Sarkosyl-insoluble protein aggregates from postmortem human brain: Alzheimer's disease versus control

Brain homogenates from people who had Alzheimer's disease and from control cases were fractionated by their insolubility in the detergent sarkosyl, which enriches large protein inclusions such as neurofibrillary tangles and amyloid material. Proteins in the insoluble fraction were measured by label-free data-independent acquisition. Plaques are built from amyloid-beta peptides cut from the amyloid-beta precursor protein, and tangles from hyperphosphorylated tau.

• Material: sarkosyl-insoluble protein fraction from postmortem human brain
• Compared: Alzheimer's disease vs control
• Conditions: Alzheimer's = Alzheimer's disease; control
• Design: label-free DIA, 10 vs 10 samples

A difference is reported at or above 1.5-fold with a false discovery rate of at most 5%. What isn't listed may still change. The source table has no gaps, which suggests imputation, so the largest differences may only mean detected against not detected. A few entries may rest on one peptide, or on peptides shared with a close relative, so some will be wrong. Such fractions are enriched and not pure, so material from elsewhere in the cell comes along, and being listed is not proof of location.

Of 3121 proteins compared, 9 were higher and 1 lower in “Alzheimer's” than in “control”.

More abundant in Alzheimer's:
• Putative small nuclear ribonucleoprotein G-like protein 15 (SNRPGP15/SNRPG) [A8MWD9]  21×, q=0.03
• U1 small nuclear ribonucleoprotein 70 kDa (SNRNP70) [P08621]  14×, q=0.03
• Midkine (MDK) [P21741]  12×, q=0.05
• Small nuclear ribonucleoprotein Sm D2 (SNRPD2) [P62316]  10×, q=0.03
• Serum amyloid P-component (APCS) [P02743]  9.7×, q=0.05
• Small nuclear ribonucleoprotein Sm D3 (SNRPD3) [P62318]  7.8×, q=0.03
• Small nuclear ribonucleoprotein-associated proteins B and B' (SNRPB) [P14678]  7×, q=0.05
• Small nuclear ribonucleoprotein F (SNRPF) [P62306]  6.6×, q=0.03
• Amyloid-beta precursor protein (APP) [P05067]  5.3×, q=0.03

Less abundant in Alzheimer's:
• Ankyrin repeat and MYND domain-containing protein 2 (ANKMY2) [Q8IV38]  3.7×, q=0.03

Most proteins enriched in Alzheimer's aggregates belong to the U1 small nuclear ribonucleoprotein: the U1-specific SNRNP70 and the Sm core proteins SNRPB, SNRPD2, SNRPD3, SNRPF and SNRPG, a complex known to become insoluble and to co-localise with tangles in this disease. The amyloid-beta precursor protein, together with midkine and serum amyloid P-component, both of which bind amyloid deposits, are also enriched. The SNRPG signal cannot be separated from that of a closely related pseudogene product.